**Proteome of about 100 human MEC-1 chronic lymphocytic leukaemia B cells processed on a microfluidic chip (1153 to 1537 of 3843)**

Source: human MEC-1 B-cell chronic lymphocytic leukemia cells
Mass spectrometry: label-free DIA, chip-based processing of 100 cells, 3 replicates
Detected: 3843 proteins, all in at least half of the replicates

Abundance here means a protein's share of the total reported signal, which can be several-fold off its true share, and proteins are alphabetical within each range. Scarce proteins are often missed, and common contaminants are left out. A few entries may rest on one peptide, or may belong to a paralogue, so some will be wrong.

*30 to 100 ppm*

| gene | protein name |
| --- | --- |
| ABCF1 | ATP-binding cassette sub-family F member 1 |
| ABHD14B | Putative protein-lysine deacylase ABHD14B |
| ABT1 | Activator of basal transcription 1 |
| ACAT2 | Acetyl-CoA acetyltransferase, cytosolic |
| ACBD3 | Golgi resident protein GCP60 |
| ACTL6A | Actin-like protein 6A |
| ACTR1A | Alpha-centractin |
| ADNP | Activity-dependent neuroprotector homeobox protein |
| AFG2A | ATPase family gene 2 protein homolog A |
| AKAP17A | A-kinase anchor protein 17A |
| ALDH1B1 | Aldehyde dehydrogenase X, mitochondrial |
| ANP32B | Acidic leucine-rich nuclear phosphoprotein 32 family member B |
| ANP32E | Acidic leucine-rich nuclear phosphoprotein 32 family member E |
| AP1M1 | AP-1 complex subunit mu-1 |
| AQR | RNA helicase aquarius |
| ARHGEF1 | Rho guanine nucleotide exchange factor 1 |
| ARL3 | ADP-ribosylation factor-like protein 3 |
| ARMC6 | Armadillo repeat-containing protein 6 |
| ARPC1A | Actin-related protein 2/3 complex subunit 1A |
| ASF1B | Histone chaperone ASF1B |
| ASNS | Asparagine synthetase [glutamine-hydrolyzing] |
| ATG3 | Ubiquitin-like-conjugating enzyme ATG3 |
| ATOX1 | Copper transport protein ATOX1 |
| ATP1B3 | Sodium/potassium-transporting ATPase subunit beta-3 |
| ATP6V0D1 | V-type proton ATPase subunit d 1 |
| ATP6V1A | V-type proton ATPase catalytic subunit A |
| B2M | Beta-2-microglobulin |
| BAG2 | BAG family molecular chaperone regulator 2 |
| BAG6 | Large proline-rich protein BAG6 |
| BAX | Apoptosis regulator BAX |
| BAZ1B | Tyrosine-protein kinase BAZ1B |
| BMS1 | Ribosome biogenesis protein BMS1 homolog |
| BRI3BP | BRI3-binding protein |
| CARM1 | Histone-arginine methyltransferase CARM1 |
| CARS1 | Cysteine--tRNA ligase, cytoplasmic |
| CCAR1 | Cell division cycle and apoptosis regulator protein 1 |
| CCDC124 | Coiled-coil domain-containing protein 124 |
| CCDC50 | Coiled-coil domain-containing protein 50 |
| CCS | Copper chaperone for superoxide dismutase |
| CD19 | B-lymphocyte antigen CD19 |
| CDC27 | Cell division cycle protein 27 homolog |
| CDC42 | Cell division control protein 42 homolog |
| CDC73 | Parafibromin |
| CDK11B/CDK11A | Cyclin-dependent kinase 11B |
| CEBPZ | CCAAT/enhancer-binding protein zeta |
| CELF1 | CUGBP Elav-like family member 1 |
| CHERP | Calcium homeostasis endoplasmic reticulum protein |
| CHMP2A | Charged multivesicular body protein 2a |
| CHMP4B | Charged multivesicular body protein 4b |
| CKAP5 | Cytoskeleton-associated protein 5 |
| CLUH | Clustered mitochondria protein homolog |
| CNP | 2',3'-cyclic-nucleotide 3'-phosphodiesterase |
| COLGALT1 | Procollagen galactosyltransferase 1 |
| COPS4 | COP9 signalosome complex subunit 4 |
| COPS8 | COP9 signalosome complex subunit 8 |
| CPNE2 | Copine-2 |
| CPSF2 | Cleavage and polyadenylation specificity factor subunit 2 |
| CPSF3 | Cleavage and polyadenylation specificity factor subunit 3 |
| CSNK2B | Casein kinase II subunit beta |
| CTSC | Dipeptidyl peptidase 1 |
| CTSH | Pro-cathepsin H |
| CYB5A | Cytochrome b5 |
| DBI | Acyl-CoA-binding protein |
| DCTN1 | Dynactin subunit 1 |
| DCXR | L-xylulose reductase |
| DDX10 | Probable ATP-dependent RNA helicase DDX10 |
| DDX23 | Probable ATP-dependent RNA helicase DDX23 |
| DDX39B | Spliceosome RNA helicase DDX39B |
| DDX50 | ATP-dependent RNA helicase DDX50 |
| DDX56 | Probable ATP-dependent RNA helicase DDX56 |
| DERL1 | Derlin-1 |
| DIAPH1 | Protein diaphanous homolog 1 |
| DLAT | Dihydrolipoyllysine-residue acetyltransferase component of pyruvate dehydrogenase complex, mitochondrial |
| DNM1L | Dynamin-1-like protein |
| DOCK2 | Dedicator of cytokinesis protein 2 |
| DTYMK | Thymidylate kinase |
| ECHS1 | Enoyl-CoA hydratase, mitochondrial |
| ECI1 | Enoyl-CoA delta isomerase 1, mitochondrial |
| EEF1E1 | Eukaryotic translation elongation factor 1 epsilon-1 |
| EIF1AY/EIF1AX | Eukaryotic translation initiation factor 1A, Y-chromosomal |
| ELMO1 | Engulfment and cell motility protein 1 |
| ELOC | Elongin-C |
| EMC10 | ER membrane protein complex subunit 10 |
| ENOPH1 | Enolase-phosphatase E1 |
| ERAL1 | GTPase Era, mitochondrial |
| ERLIN2 | Erlin-2 |
| ESF1 | ESF1 homolog |
| EVL | Ena/VASP-like protein |
| EXOSC1 | Exosome complex component CSL4 |
| EXOSC5 | Exosome complex component RRP46 |
| EXOSC6 | Exosome complex component MTR3 |
| EXOSC8 | Exosome complex component RRP43 |
| EXOSC9 | Exosome complex component RRP45 |
| FAF1 | FAS-associated factor 1 |
| FAF2 | FAS-associated factor 2 |
| FAM3C | Protein FAM3C |
| FAT3 | Protocadherin Fat 3 |
| FDXR | NADPH:adrenodoxin oxidoreductase, mitochondrial |
| FIS1 | Mitochondrial fission 1 protein |
| FOXK1 | Forkhead box protein K1 |
| FRG1 | Protein FRG1 |
| FSCN1 | Fascin |
| FTO | Alpha-ketoglutarate-dependent dioxygenase FTO |
| GABARAPL2 | Gamma-aminobutyric acid receptor-associated protein-like 2 |
| GALE | UDP-glucose 4-epimerase |
| GALNT2 | Polypeptide N-acetylgalactosaminyltransferase 2 |
| GAPVD1 | GTPase-activating protein and VPS9 domain-containing protein 1 |
| GATAD2A | Transcriptional repressor p66-alpha |
| GATAD2B | Transcriptional repressor p66-beta |
| GATD3 | Glutamine amidotransferase-like class 1 domain-containing protein 3, mitochondrial |
| GET3 | ATPase GET3 |
| GGCT | Gamma-glutamylcyclotransferase |
| GHDC | GH3 domain-containing protein |
| GMPPB | Mannose-1-phosphate guanylyltransferase catalytic subunit beta |
| GNAI2 | Guanine nucleotide-binding protein G(i) subunit alpha-2 |
| GNL2 | Nucleolar GTP-binding protein 2 |
| GRK2 | Beta-adrenergic receptor kinase 1 |
| GRWD1 | Glutamate-rich WD repeat-containing protein 1 |
| GSDME | Gasdermin-E |
| GSS | Glutathione synthetase |
| HACD3 | Very-long-chain (3R)-3-hydroxyacyl-CoA dehydratase 3 |
| HDGFL2 | Hepatoma-derived growth factor-related protein 2 |
| HDHD5 | Haloacid dehalogenase-like hydrolase domain-containing 5 |
| HIRIP3 | HIRA-interacting protein 3 |
| HK2 | Hexokinase-2 |
| HLA-A | HLA class I histocompatibility antigen, A alpha chain |
| HMGB3 | High mobility group protein B3 |
| HMGCS1 | Hydroxymethylglutaryl-CoA synthase, cytoplasmic |
| HNRNPA0 | Heterogeneous nuclear ribonucleoprotein A0 |
| HNRNPH2 | Heterogeneous nuclear ribonucleoprotein H2 |
| HPDL | 4-hydroxyphenylpyruvate dioxygenase-like protein |
| HSPB1 | Heat shock protein beta-1 |
| HTRA2 | Serine protease HTRA2, mitochondrial |
| HUWE1 | E3 ubiquitin-protein ligase HUWE1 |
| IARS2 | Isoleucine--tRNA ligase, mitochondrial |
| IDE | Insulin-degrading enzyme |
| IK | Protein Red |
| IKZF2 | Zinc finger protein Helios |
| INPP5D | Phosphatidylinositol 3,4,5-trisphosphate 5-phosphatase 1 |
| ISG15 | Ubiquitin-like protein ISG15 |
| ITGAL | Integrin alpha-L |
| ITGB2 | Integrin beta-2 |
| KEAP1 | Kelch-like ECH-associated protein 1 |
| KIF2C | Kinesin-like protein KIF2C |
| KIF5B | Kinesin-1 heavy chain |
| KYAT3 | Kynurenine--oxoglutarate transaminase 3 |
| LAMTOR5 | Ragulator complex protein LAMTOR5 |
| LARS2 | Leucine--tRNA ligase, mitochondrial |
| LETM1 | Mitochondrial proton/calcium exchanger protein |
| LNPEP | Leucyl-cystinyl aminopeptidase |
| LRRC40 | Leucine-rich repeat-containing protein 40 |
| LYSMD2 | LysM and putative peptidoglycan-binding domain-containing protein 2 |
| MAGT1 | Dolichyl-diphosphooligosaccharide--protein glycosyltransferase subunit MAGT1 |
| MAK16 | Protein MAK16 homolog |
| MBD2 | Methyl-CpG-binding domain protein 2 |
| MBNL2/MBNL1 | Muscleblind-like protein 2 |
| MEF2C | Myocyte-specific enhancer factor 2C |
| MESD | LRP chaperone MESD |
| MGMT | Methylated-DNA--protein-cysteine methyltransferase |
| MIX23 | Protein MIX23 |
| MOB1B/MOB1A | MOB kinase activator 1B |
| MRFAP1 | MORF4 family-associated protein 1 |
| MRI1 | Methylthioribose-1-phosphate isomerase |
| MRPL11 | Large ribosomal subunit protein uL11m |
| MRPL18 | Large ribosomal subunit protein uL18m |
| MRPL22 | Large ribosomal subunit protein uL22m |
| MRPL24 | Large ribosomal subunit protein uL24m |
| MRPL27 | Large ribosomal subunit protein bL27m |
| MRPL3 | Large ribosomal subunit protein uL3m |
| MRPL37 | Large ribosomal subunit protein mL37 |
| MRPL38 | Large ribosomal subunit protein mL38 |
| MRPL39 | Large ribosomal subunit protein mL39 |
| MRPL4 | Large ribosomal subunit protein uL4m |
| MRPL45 | Large ribosomal subunit protein mL45 |
| MRPL50 | Large ribosomal subunit protein mL50 |
| MRPS2 | Small ribosomal subunit protein uS2m |
| MRPS24 | Small ribosomal subunit protein uS3m |
| MRPS31 | Small ribosomal subunit protein mS31 |
| MRPS6 | Small ribosomal subunit protein bS6m |
| MTA1 | Metastasis-associated protein MTA1 |
| MYDGF | Myeloid-derived growth factor |
| NACC1 | Nucleus accumbens-associated protein 1 |
| NAGK | N-acetyl-D-glucosamine kinase |
| NAPG | Gamma-soluble NSF attachment protein |
| NCAPG | Condensin complex subunit 3 |
| NCBP1 | Nuclear cap-binding protein subunit 1 |
| NCF2 | Neutrophil cytosol factor 2 |
| NDUFA2 | NADH dehydrogenase [ubiquinone] 1 alpha subcomplex subunit 2 |
| NDUFA3 | NADH dehydrogenase [ubiquinone] 1 alpha subcomplex subunit 3 |
| NDUFAF3 | NADH dehydrogenase [ubiquinone] 1 alpha subcomplex assembly factor 3 |
| NDUFB11 | NADH dehydrogenase [ubiquinone] 1 beta subcomplex subunit 11, mitochondrial |
| NDUFC2 | NADH dehydrogenase [ubiquinone] 1 subunit C2 |
| NDUFS5 | NADH dehydrogenase [ubiquinone] iron-sulfur protein 5 |
| NDUFV1 | NADH dehydrogenase [ubiquinone] flavoprotein 1, mitochondrial |
| NECAP2 | Adaptin ear-binding coat-associated protein 2 |
| NFKB2 | Nuclear factor NF-kappa-B p100 subunit |
| NHERF1 | Na(+)/H(+) exchange regulatory cofactor NHE-RF1 |
| NKRF | NF-kappa-B-repressing factor |
| NNT | NAD(P) transhydrogenase, mitochondrial |
| NOC2L | Nucleolar complex protein 2 homolog |
| NOP58 | Nucleolar protein 58 |
| NSFL1C | NSFL1 cofactor p47 |
| NUDCD1 | NudC domain-containing protein 1 |
| NUDCD2 | NudC domain-containing protein 2 |
| NUMA1 | Nuclear mitotic apparatus protein 1 |
| NUP107 | Nuclear pore complex protein Nup107 |
| NUP155 | Nuclear pore complex protein Nup155 |
| NUP160 | Nuclear pore complex protein Nup160 |
| NUP35 | Nucleoporin NUP35 |
| NUP98 | Nuclear pore complex protein Nup98-Nup96 |
| OGDH | 2-oxoglutarate dehydrogenase complex component E1 |
| ORMDL2/ORMDL3/ORMDL1 | ORM1-like protein 2 |
| OSBP | Oxysterol-binding protein 1 |
| OXA1L | Mitochondrial inner membrane protein OXA1L |
| OXCT1 | Succinyl-CoA:3-ketoacid coenzyme A transferase 1, mitochondrial |
| PACSIN2 | Protein kinase C and casein kinase substrate in neurons protein 2 |
| PAK1IP1 | p21-activated protein kinase-interacting protein 1 |
| PALS2 | Protein PALS2 |
| PCBD1 | Pterin-4-alpha-carbinolamine dehydratase |
| PCK2 | Phosphoenolpyruvate carboxykinase [GTP], mitochondrial |
| PDCL2 | Phosducin-like protein 2 |
| PDE12 | 2',5'-phosphodiesterase 12 |
| PFDN4 | Prefoldin subunit 4 |
| PFKL | ATP-dependent 6-phosphofructokinase, liver type |
| PGP | Glycerol-3-phosphate phosphatase |
| PGRMC1 | Membrane-associated progesterone receptor component 1 |
| PIN1 | Peptidyl-prolyl cis-trans isomerase NIMA-interacting 1 |
| PITPNB | Phosphatidylinositol transfer protein beta isoform |
| PLEKHA2 | Pleckstrin homology domain-containing family A member 2 |
| PLIN3 | Perilipin-3 |
| PML | Protein PML |
| PMM2 | Phosphomannomutase 2 |
| PNO1 | RNA-binding protein PNO1 |
| POLD2 | DNA polymerase delta subunit 2 |
| POLDIP2 | Polymerase delta-interacting protein 2 |
| POLR1F | DNA-directed RNA polymerase I subunit RPA43 |
| POLR1G | DNA-directed RNA polymerase I subunit RPA34 |
| POLR2B | DNA-directed RNA polymerase II subunit RPB2 |
| POLR2E | DNA-directed RNA polymerases I, II, and III subunit RPABC1 |
| POLR2H | DNA-directed RNA polymerases I, II, and III subunit RPABC3 |
| POP1 | Ribonucleases P/MRP protein subunit POP1 |
| PPA2 | Inorganic pyrophosphatase 2, mitochondrial |
| PPID | Peptidyl-prolyl cis-trans isomerase D |
| PPIG | Peptidyl-prolyl cis-trans isomerase G |
| PPIH | Peptidyl-prolyl cis-trans isomerase H |
| PPIL1 | Peptidyl-prolyl cis-trans isomerase-like 1 |
| PPP1CB | Serine/threonine-protein phosphatase PP1-beta catalytic subunit |
| PPP1R18 | Phostensin |
| PPP2R2A | Serine/threonine-protein phosphatase 2A 55 kDa regulatory subunit B alpha isoform |
| PPP3CA | Protein phosphatase 3 catalytic subunit alpha |
| PPP4R3B | Serine/threonine-protein phosphatase 4 regulatory subunit 3B |
| PRAF2 | PRA1 family protein 2 |
| PRKACA/PRKACB | cAMP-dependent protein kinase catalytic subunit alpha |
| PRKAR1A | cAMP-dependent protein kinase type I-alpha regulatory subunit |
| PRKAR2A | cAMP-dependent protein kinase type II-alpha regulatory subunit |
| PRPSAP1 | Phosphoribosyl pyrophosphate synthase-associated protein 1 |
| PRRC2C | Protein PRRC2C |
| PSMB9 | Proteasome subunit beta type-9 |
| PSMD4 | 26S proteasome non-ATPase regulatory subunit 4 |
| PSMD5 | 26S proteasome non-ATPase regulatory subunit 5 |
| PSMD7 | 26S proteasome non-ATPase regulatory subunit 7 |
| PSMG2 | Proteasome assembly chaperone 2 |
| PTCD3 | Small ribosomal subunit protein mS39 |
| PTGES2 | Prostaglandin E synthase 2 |
| PTPN7 | Tyrosine-protein phosphatase non-receptor type 7 |
| PUS1 | Pseudouridylate synthase 1 homolog |
| PWP2 | Periodic tryptophan protein 2 homolog |
| PYCR1 | Pyrroline-5-carboxylate reductase 1, mitochondrial |
| QPCTL | Glutaminyl-peptide cyclotransferase-like protein |
| RAB2A | Ras-related protein Rab-2A |
| RANBP2 | E3 SUMO-protein ligase RanBP2 |
| RBM17 | Splicing factor 45 |
| RBM3 | RNA-binding protein 3 |
| RBM42 | RNA-binding protein 42 |
| RCL1 | RNA 3'-terminal phosphate cyclase-like protein |
| RDH11 | Retinol dehydrogenase 11 |
| RECQL | ATP-dependent DNA helicase Q1 |
| RFC5 | Replication factor C subunit 5 |
| RFT1 | Man(5)GlcNAc(2)-PP-dolichol translocation protein RFT1 |
| RFTN1 | Raftlin |
| RPA1 | Replication protein A 70 kDa DNA-binding subunit |
| RPA2 | Replication protein A 32 kDa subunit |
| RPA3 | Replication protein A 14 kDa subunit |
| RPL32 | Large ribosomal subunit protein eL32 |
| RUNX3 | Runt-related transcription factor 3 |
| SAMHD1 | Deoxynucleoside triphosphate triphosphohydrolase SAMHD1 |
| SAP18 | Histone deacetylase complex subunit SAP18 |
| SART3 | Spliceosome associated factor 3, U4/U6 recycling protein |
| SCAF4 | SR-related and CTD-associated factor 4 |
| SCAMP2 | Secretory carrier-associated membrane protein 2 |
| SCARB1 | Scavenger receptor class B member 1 |
| SEC11A | Signal peptidase complex catalytic subunit SEC11A |
| SEC13 | Protein SEC13 homolog |
| SEC16A | Protein transport protein Sec16A |
| SF3A2 | Splicing factor 3A subunit 2 |
| SGTA | Small glutamine-rich tetratricopeptide repeat-containing protein alpha |
| SH2B2 | SH2B adapter protein 2 |
| SIGMAR1 | Sigma non-opioid intracellular receptor 1 |
| SLC16A1 | Monocarboxylate transporter 1 |
| SLC1A5 | Neutral amino acid transporter B(0) |
| SLC25A4 | ADP/ATP translocase 1 |
| SLC7A1 | High affinity cationic amino acid transporter 1 |
| SLC7A5 | Large neutral amino acids transporter small subunit 1 |
| SMAP2 | Stromal membrane-associated protein 2 |
| SMARCA4 | SWI/SNF-related matrix-associated actin-dependent regulator of chromatin subfamily A member 4 |
| SMARCB1 | SWI/SNF-related matrix-associated actin-dependent regulator of chromatin subfamily B member 1 |
| SMARCE1 | SWI/SNF-related matrix-associated actin-dependent regulator of chromatin subfamily E member 1 |
| SNRPB2 | U2 small nuclear ribonucleoprotein B'' |
| SNX12 | Sorting nexin-12 |
| SNX2 | Sorting nexin-2 |
| SNX3 | Sorting nexin-3 |
| SNX5 | Sorting nexin-5 |
| SPAG1 | Sperm-associated antigen 1 |
| SPAG5 | Sperm-associated antigen 5 |
| SPN | Leukosialin |
| SPOUT1 | 28S rRNA (uridine-N(3))-methyltransferase |
| SRP72 | Signal recognition particle subunit SRP72 |
| SRPRB | Signal recognition particle receptor subunit beta |
| SSB | Lupus La protein |
| STARD3NL | STARD3 N-terminal-like protein |
| STAT6 | Signal transducer and activator of transcription 6 |
| STK26 | Serine/threonine-protein kinase 26 |
| STOM | Stomatin |
| STON2 | Stonin-2 |
| SUPT4H1 | Transcription elongation factor SPT4 |
| SUPT5H | Transcription elongation factor SPT5 |
| TAP1 | Antigen peptide transporter 1 |
| TARDBP | TAR DNA-binding protein 43 |
| TBC1D14 | TBC1 domain family member 14 |
| TBL1XR1 | F-box-like/WD repeat-containing protein TBL1XR1 |
| TCL1A | T-cell leukemia/lymphoma protein 1A |
| TES | Testin |
| THEMIS2 | Protein THEMIS2 |
| TIAL1 | Nucleolysin TIAR |
| TIMM44 | Mitochondrial import inner membrane translocase subunit TIM44 |
| TIMM8A | Mitochondrial import inner membrane translocase subunit Tim8 A |
| TM9SF1 | Transmembrane 9 superfamily member 1 |
| TM9SF3 | Transmembrane 9 superfamily member 3 |
| TMEM167A | Protein kish-A |
| TMEM70 | Transmembrane protein 70, mitochondrial |
| TMX2 | Thioredoxin-related transmembrane protein 2 |
| TOMM40 | Mitochondrial import receptor subunit TOM40 homolog |
| TOMM6 | Mitochondrial import receptor subunit TOM6 homolog |
| TPD52 | Tumor protein D52 |
| TRA2A | Transformer-2 protein homolog alpha |
| TRA2B | Transformer-2 protein homolog beta |
| TRIM25 | E3 ubiquitin/ISG15 ligase TRIM25 |
| TRMT10C | tRNA methyltransferase 10 homolog C |
| TXNRD1 | Thioredoxin reductase 1, cytoplasmic |
| TYMS | Thymidylate synthase |
| UBA3 | NEDD8-activating enzyme E1 catalytic subunit |
| UBAP2L | Ubiquitin-associated protein 2-like |
| UBE2I | SUMO-conjugating enzyme UBC9 |
| UBE2L6 | Ubiquitin/ISG15-conjugating enzyme E2 L6 |
| UBE2T | Ubiquitin-conjugating enzyme E2 T |
| UBR7 | Putative E3 ubiquitin-protein ligase UBR7 |
| UBTF | Nucleolar transcription factor 1 |
| UCHL3 | Ubiquitin carboxyl-terminal hydrolase isozyme L3 |
| UFC1 | Ubiquitin-fold modifier-conjugating enzyme 1 |
| UMPS | Uridine 5'-monophosphate synthase |
| URB2 | Unhealthy ribosome biogenesis protein 2 homolog |
| UROD | Uroporphyrinogen decarboxylase |
| USP13 | Ubiquitin carboxyl-terminal hydrolase 13 |
| USP14 | Ubiquitin carboxyl-terminal hydrolase 14 |
| USP39 | Ubiquitin carboxyl-terminal hydrolase 39 |
| USP8 | Ubiquitin carboxyl-terminal hydrolase 8 |
| UTP14A | U3 small nucleolar RNA-associated protein 14 homolog A |
| UTP3 | Something about silencing protein 10 |
| UTP4 | U3 small nucleolar RNA-associated protein 4 homolog |
| VAMP8 | Vesicle-associated membrane protein 8 |
| VAV1 | Proto-oncogene vav |
| VCL | Vinculin |
| VPS25 | Vacuolar protein-sorting-associated protein 25 |
| VPS26A | Vacuolar protein sorting-associated protein 26A |
| VPS29 | Vacuolar protein sorting-associated protein 29 |
| VPS4A | Vacuolar protein sorting-associated protein 4A |
| VRK1 | Serine/threonine-protein kinase VRK1 |
| VTA1 | Vacuolar protein sorting-associated protein VTA1 homolog |
| WAS | Actin nucleation-promoting factor WAS |
| WBP11 | WW domain-binding protein 11 |
| WDR18 | WD repeat-containing protein 18 |
| ZC3H11A | Zinc finger CCCH domain-containing protein 11A |
| ZC3H15 | Zinc finger CCCH domain-containing protein 15 |
| ZNF326 | DBIRD complex subunit ZNF326 |
| ZNF706 | Zinc finger protein 706 |